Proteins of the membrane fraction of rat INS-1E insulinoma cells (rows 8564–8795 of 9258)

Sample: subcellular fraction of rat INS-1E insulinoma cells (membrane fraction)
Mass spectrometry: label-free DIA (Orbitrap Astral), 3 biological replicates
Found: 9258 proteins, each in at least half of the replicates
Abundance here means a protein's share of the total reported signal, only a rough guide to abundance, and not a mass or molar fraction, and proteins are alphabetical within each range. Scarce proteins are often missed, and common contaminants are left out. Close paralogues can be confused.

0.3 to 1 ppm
gene	protein name
Abo2	Histo-blood group ABO system transferase 2
Adgre5	Adhesion G protein-coupled receptor E5
Aff2	ALF transcription elongation factor 2
Akap5	A-kinase anchoring protein 5
Ap1s3	AP complex subunit sigma
Arid3a	AT-rich interactive domain-containing protein 3
Arnt	Aryl hydrocarbon receptor nuclear translocator
Arrdc4	Arrestin domain containing 4
Asah2	Neutral ceramidase
Asxl1	ASXL transcriptional regulator 1
Atg4d	Cysteine protease
Atl1	Atlastin-1
Bcl2l2	Bcl-2-like protein 2
Bhlhe41	Basic helix-loop-helix family, member e41
Brd10	Bromodomain containing 10
C13h2orf76	Similar to chromosome 2 open reading frame 76
C5h1orf216	Similar to human chromosome 1 open reading frame 216
Car10	Carbonic anhydrase-related protein 10
Ccdc138	Coiled-coil domain containing 138
Ccdc187	Coiled-coil domain containing 187
Ccdc66	Coiled-coil domain containing 66
Cchcr1	Coiled-coil alpha-helical rod protein 1
Ccnd3	G1/S-specific cyclin-D3
Ccsap	Centriole, cilia and spindle-associated protein
Cdh6	Cadherin-6
Cenatac	Centrosomal AT-AC splicing factor
Cfap97	Cilia- and flagella-associated protein 97
Chmp7	Charged multivesicular body protein 7
Chrdl1	Chordin-like protein 1
Cinp	Cyclin-dependent kinase 2-interacting protein
Cldn12	Claudin-12
Cmc2	COX assembly mitochondrial protein
Cmtr2	Cap-specific mRNA (nucleoside-2'-O-)-methyltransferase 2
Cramp1	Cramped chromatin regulator homolog 1
Crebzf	CREB/ATF bZIP transcription factor
Cspg5	Chondroitin sulfate proteoglycan 5
Cyp2j10	unspecific monooxygenase
Cyth3	Cytohesin 3
Dbndd2	Dysbindin domain-containing protein 2
Dennd2a	DENN domain containing 2A
Dennd4a	DENN domain containing 4A
Dgcr6	DiGeorge syndrome critical region gene 6
Diras1	DIRAS family GTPase 1
Dohh	Deoxyhypusine hydroxylase
Dse	Dermatan sulfate epimerase
Dtl	Denticleless E3 ubiquitin protein ligase homolog
Dusp22	Dual specificity phosphatase 22
Eeig2	EEIG family member 2
Elf4	E74 like ETS transcription factor 4
En1	Homeobox protein engrailed-like
Enox2	Ecto-NOX disulfide-thiol exchanger 2
ENSRNOG00000063185	Zinc finger protein 431 like 14
ENSRNOG00000065506	Uncharacterized protein
ENSRNOG00000069312	Zinc finger protein 120 like 2
Ercc8	ERCC excision repair 8, CSA ubiquitin ligase complex subunit
Etv1	ETS variant transcription factor 1
Fam174a	Membrane protein FAM174A
Fbxo46	F-box only protein 46
Fbxo8	F-box only protein 8
Fem1c	Protein fem-1 homolog C
Fmod	Fibromodulin
Fn3k	protein-ribulosamine 3-kinase
Fosl2	Fos-related antigen 2
Foxj2	Forkhead box J2
Foxp2	Forkhead box protein P2
Frk	Tyrosine-protein kinase FRK
Gas7	Growth arrest-specific protein 7
Gca	Grancalcin
Gemin7	Gem-associated protein 7
Gng7	Guanine nucleotide-binding protein G(I)/G(S)/G(O) subunit gamma-7
Hbp1	HMG box-containing protein 1
Hdac11	Histone deacetylase 11
Hdx	Highly divergent homeobox
Hjurp	Holliday junction recognition protein
Hnrnpa1-ps20	Heterogeneous nuclear ribonucleoprotein A1
Homer3	Homer protein homolog 3
Hps4	HPS4, biogenesis of lysosomal organelles complex 3 subunit 2
Icam1	Intercellular adhesion molecule 1
Ifi27	Interferon, alpha-inducible protein 27
Insr	Tyrosine-protein kinase receptor
Intu	Protein inturned
Ippk	Inositol-pentakisphosphate 2-kinase
Iqsec3	IQ motif and SEC7 domain-containing protein 3
Irf9	Interferon regulatory factor 9
Itga5	Integrin subunit alpha 5
Kcnd3	A-type voltage-gated potassium channel KCND3
Kcnip1	A-type potassium channel modulatory protein KCNIP1
Kcnmb2	Calcium-activated potassium channel subunit beta-2
Kctd2	Potassium channel tetramerization domain containing 2
Kif1c	Kinesin family member 1C
Klhl32	Kelch-like family member 32
LOC102547287	Zinc finger protein 728-like
LOC103693502	Zinc finger protein 431-like
Malt1	Paracaspase
Map3k10	Mitogen-activated protein kinase kinase kinase 10
Megf11	Multiple EGF-like-domains 11
Metap1d	Methionine aminopeptidase
Mettl25	Methyltransferase like 25
Mis18bp1	Mis18-binding protein 1
Mkrn3	RING-type E3 ubiquitin transferase
Mospd1	Motile sperm domain-containing protein 1
Moxd1	Monooxygenase, DBH-like 1
Mtmr12	Myotubularin-related protein 12
Mtss2	MTSS I-BAR domain containing 2
Myo16	Unconventional myosin-XVI
Nat8b	N-acetyltransferase 8B
Nbeal1	Neurobeachin-like 1
Negr1	Neuronal growth regulator 1
Nicol1	NELL2-interacting cell ontogeny regulator 1
Nmnat2	Nicotinamide/nicotinic acid mononucleotide adenylyltransferase 2
Nopchap1	NOP protein chaperone 1
Nsun3	NOP2/Sun RNA methyltransferase 3
Nt5c	5', 3'-nucleotidase, cytosolic
Nudt12	NAD-capped RNA hydrolase NUDT12
Pabir1	P2R1A-PPP2R2A-interacting phosphatase regulator 1
Parp14	Poly [ADP-ribose] polymerase
Pdzd4	PDZ domain containing 4
Peli1	E3 ubiquitin-protein ligase pellino homolog
Pfkfb4	6-phosphofructo-2-kinase/fructose-2,6-bisphosphatase 4
Pgcka1	PDCD10 and GCKIII kinases-associated protein 1
Phactr2	Phosphatase and actin regulator
Plekhj1	Pleckstrin homology domain-containing family J member 1
Plppr1	Phospholipid phosphatase-related protein type 1
Pole4	DNA polymerase epsilon 4, accessory subunit
Polq	DNA polymerase theta
Ppp1r11	E3 ubiquitin-protein ligase PPP1R11
Ppp1r16a	Protein phosphatase 1 regulatory inhibitor subunit 16B
Ppp1r35	Protein phosphatase 1, regulatory subunit 35
Prelid3a	PRELI domain containing 3A
Prkd2	Serine/threonine-protein kinase D2
Prr15l	Proline rich 15-like
Prr7	Proline-rich protein 7
Ptgr2	Prostaglandin reductase 2
Ptpn3	Tyrosine-protein phosphatase non-receptor type
R3hcc1l	R3H domain and coiled-coil containing 1-like
Rab20	Ras-related protein Rab-20
Ralgdsl2	Ral guanine nucleotide dissociation stimulator like 2
Rasal1	RAS protein activator like 1
Rgs17	Regulator of G-protein signaling 17
Rgs3	Regulator of G-protein signaling 3
Rhobtb3	Rho-related BTB domain-containing protein 3
Rnaseh2c	Ribonuclease H2, subunit C
Rnf13	E3 ubiquitin-protein ligase RNF13
Rnf149	Ring finger protein 149
Rnf187	E3 ubiquitin-protein ligase RNF187
Rps6ka6	Ribosomal protein S6 kinase
RT1-DMa	RT1 class II, locus DMa
Rtn4r	Reticulon 4 receptor
Sclt1	Sodium channel and clathrin linker 1
Sdhaf4	Succinate dehydrogenase assembly factor 4, mitochondrial
Sema6b	Semaphorin-6B
Sh2d5	SH2 domain containing 5
Sh3bp4	SH3 domain-binding protein 4
Shc3	SHC adaptor protein 3
Shisa7	Shisa family member 7
Shox2	Short stature homeobox protein 2
Simc1	SUMO-interacting motif-containing protein 1
Sinhcaf	SIN3-HDAC complex associated factor
Slc1a5	Amino acid transporter
Slc2a4	Solute carrier family 2, facilitated glucose transporter member 4
Snx11	Sorting nexin 11
Sobp	Sine oculis-binding protein homolog
Socs6	Suppressor of cytokine signaling 6
Spp2	Secreted phosphoprotein 24
Spred1	Sprouty-related protein with EVH-1 domain 1
Spred2	Sprouty-related, EVH1 domain-containing protein 2
Spring1	SREBP regulating gene protein
Spry3	Sprouty RTK signaling antagonist 3
Ssna1	SS nuclear autoantigen 1
Steap2	STEAP2 metalloreductase
Syde2	Synapse defective Rho GTPase homolog 2
Syndig1l	Synapse differentiation inducing 1-like
Syt9	Synaptotagmin-9
Taf1a	TATA box-binding protein-associated factor RNA polymerase I subunit A
Taf1b	TATA box-binding protein-associated factor RNA polymerase I subunit B
Tbc1d16	TBC1 domain family, member 16
Tbc1d7	TBC1 domain family member 7
Tc2n	Tandem C2 domains, nuclear
Tcea2	Transcription elongation factor A protein 2
Tcp11l1	T-complex 11 like 1
Tet1	Methylcytosine dioxygenase TET
Tgfa	Protransforming growth factor alpha
Tgs1	Trimethylguanosine synthase
Tigd3	Tigger transposable element derived 3
Tmem151b	Transmembrane protein 151B
Tmem184c	Transmembrane protein 184C
Tmem260	Transmembrane protein 260
Tmem47	Transmembrane protein 47
Tmem59l	Transmembrane protein 59-like
Tnk1	Non-receptor tyrosine-protein kinase TNK1
Trim11	E3 ubiquitin-protein ligase TRIM11
Trim23	E3 ubiquitin-protein ligase TRIM23
Trip10	Cdc42-interacting protein 4
Trpc4	Transient receptor potential cation channel, subfamily C, member 4
Trpv2	Transient receptor potential cation channel, subfamily V, member 2
Tspan9	Tetraspanin-9
Ttbk2	non-specific serine/threonine protein kinase
Ubxn2a	UBX domain-containing protein 2A
Uevld	UEV and lactate/malate dehyrogenase domains
Unc93b1	Protein unc-93 homolog B1
Usp45	Ubiquitin carboxyl-terminal hydrolase
Vhl	von Hippel-Lindau disease tumor suppressor
Vps37b	VPS37B subunit of ESCRT-I
Vps37d	VPS37D subunit of ESCRT-I
Vwa5a	von Willebrand factor A domain-containing protein 5A
Wbp1l	WW domain binding protein 1-like
Wtip	WT1 interacting protein
Xaf1	XIAP associated factor 1
Zbtb24	Zinc finger and BTB domain-containing protein 24
Zbtb40	Zinc finger and BTB domain containing 40
Zbtb49	Zinc finger and BTB domain containing 49
Zbtb6	Zinc finger and BTB domain containing 6
Zbtb9	Zinc finger and BTB domain containing 9
Zc3hav1l	Zinc finger CCCH-type containing, antiviral 1 like
Zfand2b	AN1-type zinc finger protein 2B
Zfp105	Zinc finger protein 105
Zfp157	Zinc finger protein 157
Zfp316	Zinc finger protein 316
Zfp449	Zinc finger protein 449
Zfp518b	Zinc finger protein 518B
Zfp521	Zinc finger protein 521
Zfp54	Zinc finger protein 54
Zfp599	Zinc finger protein 599
Zfp623	Zinc finger protein 623
Zfp707	RGD1311188 protein
Zfp711	Zinc finger protein 711
Zfp780b-ps1	Zinc finger protein 780B, pseudogene 1
Zfp81	Zinc finger protein 81
Zfp84	Zinc finger protein 84
Zfp950l2	Zinc finger protein 950 like 2
Zmym1	Zinc finger MYM-type containing 1
Znf780b	Zinc finger protein 60-like